Title: A0A3Q1MIY1 (Ig-like domain-containing protein), Bos taurus

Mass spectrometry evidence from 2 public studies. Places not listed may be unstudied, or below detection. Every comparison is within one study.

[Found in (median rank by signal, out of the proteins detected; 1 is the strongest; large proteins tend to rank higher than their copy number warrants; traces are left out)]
  longissimus thoracis muscle | no. 350 of 600 (1 study)
  myoblasts | no. 2100 of 4800 (1 study)

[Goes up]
  primary bovine myoblast lines derived from skeletal muscle and expanded in culture | conventional differentiation medium vs undifferentiated myoblasts in myoblast medium | 2.8× (n=2)